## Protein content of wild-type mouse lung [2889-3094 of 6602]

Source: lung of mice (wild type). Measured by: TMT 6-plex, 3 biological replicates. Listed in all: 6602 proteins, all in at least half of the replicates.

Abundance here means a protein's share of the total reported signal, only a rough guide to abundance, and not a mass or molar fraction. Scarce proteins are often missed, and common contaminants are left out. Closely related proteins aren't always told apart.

| gene | accession | protein name | amount (ppm) |
| --- | --- | --- | --- |
| Mov10 | P23249 | Putative helicase MOV-10 | 45 |
| Stx18 | Q8VDS8 | Syntaxin-18 | 45 |
| Ccz1 | Q8C1Y8 | Vacuolar fusion protein CCZ1 homolog | 45 |
| Mycbp | Q9EQS3 | c-Myc-binding protein | 45 |
| Atp6v0c | P63082 | V-type proton ATPase 16 kDa proteolipid subunit c | 45 |
| Ano1 | Q8BHY3 | Anoctamin-1 | 45 |
| Htra2 | Q9JIY5 | Serine protease HTRA2, mitochondrial | 45 |
| Cpsf2 | O35218 | Cleavage and polyadenylation specificity factor subunit 2 | 45 |
| Vav1 | P27870 | Proto-oncogene vav | 45 |
| Ndufb8 | Q9D6J5 | NADH dehydrogenase [ubiquinone] 1 beta subcomplex subunit 8, mitochondrial | 45 |
| Drap1 | Q9D6N5 | Dr1-associated corepressor | 44 |
| Cds2 | Q99L43 | Phosphatidate cytidylyltransferase 2 | 44 |
| Pdcd5 | P56812 | Programmed cell death protein 5 | 44 |
| Gnpat | P98192 | Dihydroxyacetone phosphate acyltransferase | 44 |
| Ppp4r1 | Q8K2V1 | Serine/threonine-protein phosphatase 4 regulatory subunit 1 | 44 |
| Echdc2 | Q3TLP5 | Enoyl-CoA hydratase domain-containing protein 2, mitochondrial | 44 |
| Psmf1 | Q8BHL8 | Proteasome inhibitor PI31 subunit | 44 |
| Micos10 | Q7TNS2 | MICOS complex subunit Mic10 | 44 |
| Xpot | Q9CRT8 | Exportin-T | 44 |
| Lig3 | P97386 | DNA ligase 3 | 44 |
| H1-1 | P43275 | Histone H1.1 | 44 |
| Sap18 | O55128 | Histone deacetylase complex subunit SAP18 | 44 |
| Gripap1 | Q8VD04 | GRIP1-associated protein 1 | 44 |
| Kpna4 | O35343 | Importin subunit alpha-3 | 44 |
| Vps13a | Q5H8C4 | Intermembrane lipid transfer protein VPS13A | 44 |
| Lama5 | Q61001 | Laminin subunit alpha-5 | 44 |
| Tiprl | Q8BH58 | TIP41-like protein | 44 |
| Zc3h15 | Q3TIV5 | Zinc finger CCCH domain-containing protein 15 | 44 |
| Thbs3 | Q05895 | Thrombospondin-3 | 44 |
| Prkra | Q9WTX2 | Interferon-inducible double-stranded RNA-dependent protein kinase activator A | 44 |
| Eefsec | Q9JHW4 | Selenocysteine-specific elongation factor | 44 |
| Cfi | Q61129 | Complement factor I | 44 |
| Golga4 | Q91VW5 | Golgin subfamily A member 4 | 44 |
| Ddx42 | Q810A7 | ATP-dependent RNA helicase DDX42 | 44 |
| Msrb3 | Q8BU85 | Methionine-R-sulfoxide reductase B3, mitochondrial | 44 |
| Ehd3 | Q9QXY6 | EH domain-containing protein 3 | 44 |
| Tmem205 | Q91XE8 | Transmembrane protein 205 | 44 |
| Smndc1 | Q8BGT7 | Survival of motor neuron-related-splicing factor 30 | 44 |
| Stau1 | Q9Z108 | Double-stranded RNA-binding protein Staufen homolog 1 | 44 |
| Bcas3 | Q8CCN5 | BCAS3 microtubule associated cell migration factor | 44 |
| Shmt1 | P50431 | Serine hydroxymethyltransferase, cytosolic | 44 |
| Fas | P25446 | Tumor necrosis factor receptor superfamily member 6 | 43 |
| Timm8a1 | Q9WVA2 | Mitochondrial import inner membrane translocase subunit Tim8 A | 43 |
| Cog5 | Q8C0L8 | Conserved oligomeric Golgi complex subunit 5 | 43 |
| Shroom2 | A2ALU4 | Protein Shroom2 | 43 |
| Ngly1 | Q9JI78 | Peptide-N(4)-(N-acetyl-beta-glucosaminyl)asparagine amidase | 43 |
| Abcc3 | B2RX12 | ATP-binding cassette sub-family C member 3 | 43 |
| Fer | P70451 | Tyrosine-protein kinase Fer | 43 |
| Lpin2 | Q99PI5 | Phosphatidate phosphatase LPIN2 | 43 |
| Mcee | Q9D1I5 | Methylmalonyl-CoA epimerase, mitochondrial | 43 |
| Ppie | Q9QZH3 | Peptidyl-prolyl cis-trans isomerase E | 43 |
| Rftn1 | Q6A0D4 | Raftlin | 43 |
| Poglut1 | Q8BYB9 | Protein O-glucosyltransferase 1 | 43 |
| Polr2c | P97760 | DNA-directed RNA polymerase II subunit RPB3 | 43 |
| Hykk | Q5U5V2 | Hydroxylysine kinase | 43 |
| Thoc1 | Q8R3N6 | THO complex subunit 1 | 43 |
| Nelfb | Q8C4Y3 | Negative elongation factor B | 43 |
| Crym | O54983 | Ketimine reductase mu-crystallin | 43 |
| Spcs1 | Q9D958 | Signal peptidase complex subunit 1 | 43 |
| Eln | P54320 | Elastin | 43 |
| Arhgap27 | A2AB59 | Rho GTPase-activating protein 27 | 43 |
| Wdfy3 | Q6VNB8 | WD repeat and FYVE domain-containing protein 3 | 43 |
| Nfs1 | Q9Z1J3 | Cysteine desulfurase | 43 |
| Cetn2 | Q9R1K9 | Centrin-2 | 43 |
| Tbc1d5 | Q80XQ2 | TBC1 domain family member 5 | 43 |
| Ufsp2 | Q99K23 | Ufm1-specific protease 2 | 42 |
| Zswim8 | Q3UHH1 | Zinc finger SWIM domain-containing protein 8 | 42 |
| Lmf2 | Q8C3X8 | Lipase maturation factor 2 | 42 |
| Ubl5 | Q9EPV8 | Ubiquitin-like protein 5 | 42 |
| Ndufb11 | O09111 | NADH dehydrogenase [ubiquinone] 1 beta subcomplex subunit 11, mitochondrial | 42 |
| Cript | O70333 | Cysteine-rich PDZ-binding protein | 42 |
| Galm | Q8K157 | Galactose mutarotase | 42 |
| Unc13d | B2RUP2 | Protein unc-13 homolog D | 42 |
| Bin3 | Q9JI08 | Bridging integrator 3 | 42 |
| Eif6 | O55135 | Eukaryotic translation initiation factor 6 | 42 |
| Nelfcd | Q922L6 | Negative elongation factor D | 42 |
| Aplp2 | Q06335 | Amyloid beta precursor like protein 2 | 42 |
| Tax1bp3 | Q9DBG9 | Tax1-binding protein 3 | 42 |
| Slc44a1 | Q6X893 | Choline transporter-like protein 1 | 42 |
| Mycbp2 | Q7TPH6 | E3 ubiquitin-protein ligase MYCBP2 | 42 |
| Ddx39a | Q8VDW0 | ATP-dependent RNA helicase DDX39A | 42 |
| Sh3bp4 | Q921I6 | SH3 domain-binding protein 4 | 42 |
| Antxr2 | Q6DFX2 | Anthrax toxin receptor 2 | 42 |
| Rps15 | P62843 | Small ribosomal subunit protein uS19 | 42 |
| Snrpe | P62305 | Small nuclear ribonucleoprotein E | 42 |
| Zfr | O88532 | Zinc finger RNA-binding protein | 42 |
| Rdh14 | Q9ERI6 | Retinol dehydrogenase 14 | 42 |
| Lrrc8c | Q8R502 | Volume-regulated anion channel subunit LRRC8C | 42 |
| Uckl1 | Q91YL3 | Uridine-cytidine kinase-like 1 | 42 |
| Agap1 | Q8BXK8 | Arf-GAP with GTPase, ANK repeat and PH domain-containing protein 1 | 42 |
| Adi1 | Q99JT9 | Acireductone dioxygenase | 42 |
| Tsc22d4 | Q9EQN3 | TSC22 domain family protein 4 | 42 |
| Sh3bp1 | P55194 | SH3 domain-binding protein 1 | 42 |
| Cyp2d11 | P24457 | Cytochrome P450 2D11 | 42 |
| Myl9 | Q9CQ19 | Myosin regulatory light polypeptide 9 | 42 |
| S100a1 | P56565 | Protein S100-A1 | 41 |
| Ppil4 | Q9CXG3 | Peptidyl-prolyl cis-trans isomerase-like 4 | 41 |
| Fhl3 | Q9R059 | Four and a half LIM domains protein 3 | 41 |
| Ghitm | Q91VC9 | Growth hormone-inducible transmembrane protein | 41 |
| Elapor1 | A2AFS3 | Endosome/lysosome-associated apoptosis and autophagy regulator 1 | 41 |
| Emc4 | Q9CZX9 | ER membrane protein complex subunit 4 | 41 |
| Thnsl2 | Q80W22 | Threonine synthase-like 2 | 41 |
| Reps1 | O54916 | RalBP1-associated Eps domain-containing protein 1 | 41 |
| Pltp | P55065 | Phospholipid transfer protein | 41 |
| Gopc | Q8BH60 | Golgi-associated PDZ and coiled-coil motif-containing protein | 41 |
| Enpp4 | Q8BTJ4 | Bis(5'-adenosyl)-triphosphatase enpp4 | 41 |
| Dipk2a | Q3USZ8 | Divergent protein kinase domain 2A | 41 |
| Chmp3 | Q9CQ10 | Charged multivesicular body protein 3 | 41 |
| Elmo3 | Q8BYZ7 | Engulfment and cell motility protein 3 | 41 |
| Rcsd1 | Q3UZA1 | CapZ-interacting protein | 41 |
| Clcc1 | Q99LI2 | Chloride channel CLIC-like protein 1 | 41 |
| Rnasel | Q05921 | 2-5A-dependent ribonuclease | 41 |
| Carhsp1 | Q9CR86 | Calcium-regulated heat stable protein 1 | 41 |
| Mettl26 | Q9DCS2 | Methyltransferase-like 26 | 41 |
| Il6st | Q00560 | Interleukin-6 receptor subunit beta | 41 |
| Gtf3c4 | Q8BMQ2 | General transcription factor 3C polypeptide 4 | 41 |
| Pag1 | Q3U1F9 | Phosphoprotein associated with glycosphingolipid-enriched microdomains 1 | 41 |
| Eml3 | Q8VC03 | Echinoderm microtubule-associated protein-like 3 | 41 |
| Itga2b | Q9QUM0 | Integrin alpha-IIb | 41 |
| Smc2 | Q8CG48 | Structural maintenance of chromosomes protein 2 | 41 |
| Acot11 | Q8VHQ9 | Acyl-coenzyme A thioesterase 11 | 41 |
| Brd3 | Q8K2F0 | Bromodomain-containing protein 3 | 41 |
| Timm13 | P62075 | Mitochondrial import inner membrane translocase subunit Tim13 | 41 |
| Rps27 | Q6ZWU9 | Small ribosomal subunit protein eS27 | 41 |
| Vtn | P29788 | Vitronectin | 41 |
| Ubr5 | Q80TP3 | E3 ubiquitin-protein ligase UBR5 | 41 |
| Wwc2 | Q6NXJ0 | Protein WWC2 | 41 |
| Elp3 | Q9CZX0 | Elongator complex protein 3 | 41 |
| Guk1 | Q64520 | Guanylate kinase | 41 |
| Tmx4 | Q8C0L0 | Thioredoxin-related transmembrane protein 4 | 41 |
| Rab9a | Q9R0M6 | Ras-related protein Rab-9A | 40 |
| Git1 | Q68FF6 | ARF GTPase-activating protein GIT1 | 40 |
| Man2b2 | O54782 | Epididymis-specific alpha-mannosidase | 40 |
| Rusf1 | Q91W34 | RUS family member 1 | 40 |
| Pqbp1 | Q91VJ5 | Polyglutamine-binding protein 1 | 40 |
| Fam107b | Q3TGF2 | Protein FAM107B | 40 |
| Gtf3c2 | Q8BL74 | General transcription factor 3C polypeptide 2 | 40 |
| Septin6 | Q9R1T4 | Septin-6 | 40 |
| Wipi2 | Q80W47 | WD repeat domain phosphoinositide-interacting protein 2 | 40 |
| Prpf4 | Q9DAW6 | U4/U6 small nuclear ribonucleoprotein Prp4 | 40 |
| Limd2 | Q8BGB5 | LIM domain-containing protein 2 | 40 |
| L3hypdh | Q9CXA2 | Trans-L-3-hydroxyproline dehydratase | 40 |
| Uqcrh | P99028 | Cytochrome b-c1 complex subunit 6, mitochondrial | 40 |
| Cdc42bpa | Q3UU96 | Serine/threonine-protein kinase MRCK alpha | 40 |
| Dpp8 | Q80YA7 | Dipeptidyl peptidase 8 | 40 |
| Rbm7 | Q9CQT2 | RNA-binding protein 7 | 40 |
| Mettl3 | Q8C3P7 | N(6)-adenosine-methyltransferase catalytic subunit METTL3 | 40 |
| Smtnl2 | Q8CI12 | Smoothelin-like protein 2 | 40 |
| Tmx2 | Q9D710 | Thioredoxin-related transmembrane protein 2 | 40 |
| Snca | O55042 | Alpha-synuclein | 40 |
| Nme3 | Q9WV85 | Nucleoside diphosphate kinase 3 | 40 |
| Srp9 | P49962 | Signal recognition particle 9 kDa protein | 40 |
| Mcmbp | Q8R3C0 | Mini-chromosome maintenance complex-binding protein | 40 |
| Slc30a7 | Q9JKN1 | Zinc transporter 7 | 40 |
| Pi4k2a | Q2TBE6 | Phosphatidylinositol 4-kinase type 2-alpha | 40 |
| Dennd6a | Q8BH65 | Protein DENND6A | 40 |
| Lamp3 | Q7TST5 | Lysosome-associated membrane glycoprotein 3 | 40 |
| Slc39a10 | Q6P5F6 | Zinc transporter ZIP10 | 40 |
| Eps8 | Q08509 | Epidermal growth factor receptor kinase substrate 8 | 39 |
| Znf207 | Q9JMD0 | BUB3-interacting and GLEBS motif-containing protein ZNF207 | 39 |
| Pak4 | Q8BTW9 | Serine/threonine-protein kinase PAK 4 | 39 |
| Gclm | O09172 | Glutamate--cysteine ligase regulatory subunit | 39 |
| Mybpc2 | Q5XKE0 | Myosin-binding protein C, fast-type | 39 |
| Ndufa11 | Q9D8B4 | NADH dehydrogenase [ubiquinone] 1 alpha subcomplex subunit 11 | 39 |
| Stxbp6 | Q8R3T5 | Syntaxin-binding protein 6 | 39 |
| S100a10 | P08207 | Protein S100-A10 | 39 |
| Rps6ka5 | Q8C050 | Ribosomal protein S6 kinase alpha-5 | 39 |
| Sestd1 | Q80UK0 | SEC14 domain and spectrin repeat-containing protein 1 | 39 |
| Bicd1 | Q8BR07 | Protein bicaudal D homolog 1 | 39 |
| Usp10 | P52479 | Ubiquitin carboxyl-terminal hydrolase 10 | 39 |
| Rassf2 | Q8BMS9 | Ras association domain-containing protein 2 | 39 |
| Col12a1 | Q60847 | Collagen alpha-1(XII) chain | 39 |
| Fdxr | Q61578 | NADPH:adrenodoxin oxidoreductase, mitochondrial | 39 |
| Prtn3 | Q61096 | Myeloblastin | 39 |
| Hmox1 | P14901 | Heme oxygenase 1 | 39 |
| Tppp | Q7TQD2 | Tubulin polymerization-promoting protein | 39 |
| Art3 | Q8R2G4 | Ecto-ADP-ribosyltransferase 3 | 39 |
| Mvk | Q9R008 | Mevalonate kinase | 39 |
| Dmxl1 | Q6PNC0 | DmX-like protein 1 | 39 |
| Dennd10 | Q9D8N2 | DENN domain-containing protein 10 | 39 |
| Phkb | Q7TSH2 | Phosphorylase b kinase regulatory subunit beta | 39 |
| Scyl2 | Q8CFE4 | SCY1-like protein 2 | 39 |
| Lmna | P48678 | Prelamin-A/C | 39 |
| Fabp1 | P12710 | Fatty acid-binding protein, liver | 39 |
| Naa10 | Q9QY36 | N-alpha-acetyltransferase 10 | 39 |
| Tuba8 | Q9JJZ2 | Tubulin alpha-8 chain | 39 |
| Uap1 | Q91YN5 | UDP-N-acetylhexosamine pyrophosphorylase | 39 |
| Ccdc88c | Q6VGS5 | Protein Daple | 39 |
| Ptbp3 | Q8BHD7 | Polypyrimidine tract-binding protein 3 | 39 |
| Lsm14a | Q8K2F8 | Protein LSM14 homolog A | 39 |
| Ppif | Q99KR7 | Peptidyl-prolyl cis-trans isomerase F, mitochondrial | 39 |
| Gemin5 | Q8BX17 | Gem-associated protein 5 | 39 |
| Cog4 | Q8R1U1 | Conserved oligomeric Golgi complex subunit 4 | 39 |
| Rrp9 | Q91WM3 | U3 small nucleolar RNA-interacting protein 2 | 39 |
| Ppcs | Q8VDG5 | Phosphopantothenate--cysteine ligase | 38 |
| Ggcx | Q9QYC7 | Vitamin K-dependent gamma-carboxylase | 38 |
| Evl | P70429 | Ena/VASP-like protein | 38 |
| Galnt1 | O08912 | Polypeptide N-acetylgalactosaminyltransferase 1 | 38 |
| Vkorc1l1 | Q6TEK5 | Vitamin K epoxide reductase complex subunit 1-like protein 1 | 38 |
| P4ha2 | Q60716 | Prolyl 4-hydroxylase subunit alpha-2 | 38 |
| Ppp2r2d | Q925E7 | Serine/threonine-protein phosphatase 2A 55 kDa regulatory subunit B delta isoform | 38 |
| Cdc26 | Q99JP4 | Anaphase-promoting complex subunit CDC26 | 38 |
| Gatd1 | Q8BFQ8 | Glutamine amidotransferase-like class 1 domain-containing protein 1 | 38 |
| Pigu | Q8K358 | GPI-anchor transamidase component PIGU | 38 |
| Mecr | Q9DCS3 | Enoyl-[acyl-carrier-protein] reductase, mitochondrial | 38 |
| Zeb2 | Q9R0G7 | Zinc finger E-box-binding homeobox 2 | 38 |